**SPBC12C2.03c, Uncharacterized FAD-binding protein C12C2.03c in Schizosaccharomyces pombe [Q09744]**

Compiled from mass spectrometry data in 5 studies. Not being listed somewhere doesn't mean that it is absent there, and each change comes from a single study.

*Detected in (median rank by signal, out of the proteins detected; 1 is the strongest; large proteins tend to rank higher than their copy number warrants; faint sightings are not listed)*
• cultured cells [rank 1200 of 2400 (3 studies, 1000 to 1400)]

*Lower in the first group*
• phosphate-free medium for 12 h vs before starvation [Schizosaccharomyces pombe whole-cell lysates]: 1.3-fold
• phosphate-free medium for 24 h vs before starvation [Schizosaccharomyces pombe whole-cell lysates]: 1.6-fold
• phosphate starvation for 12 h vs phosphate-replete medium [culture medium of Schizosaccharomyces pombe cells grown in defined synthetic medium for 12 h]: 3-fold (n=3)